== Dync2h1 (Cytoplasmic dynein 2 heavy chain 1) in Rattus norvegicus ==

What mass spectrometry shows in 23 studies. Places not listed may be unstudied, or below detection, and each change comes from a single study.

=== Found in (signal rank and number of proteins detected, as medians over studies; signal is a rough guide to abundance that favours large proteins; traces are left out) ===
neurointermediate lobe of pituitary	#810 of 7400 (2 studies, 350 to 1300)
ependymal cells	#490 of 1100 (1 study)
PC12 cells	#1200 of 3900 (1 study)
testis	#1200 of 3000 (4 studies, 960 to 1500)
spermatocytes	#1500 of 4300 (1 study)
cerebral cortex	#1500 of 3900 (1 study)
spermatids	#1600 of 4200 (1 study)
brain	#2300 of 5800 (2 studies, 1400 to 3300)
hippocampus	#2700 of 7300 (2 studies, 1900 to 3600)
lateral septum	#2200 of 3800 (1 study)
Sertoli cells	#2400 of 4400 (1 study)
right ventricle	#2800 of 5300 (1 study)
kidney	#3400 of 7300 (3 studies, 1200 to 3500)
frontal cortex	#3700 of 6700 (1 study)
spinal cord	#3700 of 6600 (3 studies, 2300 to 4200)
cultured neuronal cells	#4100 of 6300 (1 study)
heart primordium	#4900 of 7200 (1 study)

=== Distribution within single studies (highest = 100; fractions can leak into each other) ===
testis 100, spleen 19, lung 12, kidney 8, down to brain 5
testis 100, kidney 21, lung 17

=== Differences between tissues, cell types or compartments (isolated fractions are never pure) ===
testis vs liver, both fresh frozen — Rattus norvegicus — 2.7-fold higher (n=4)
testis vs kidney — Rattus norvegicus — 5-fold higher (n=4)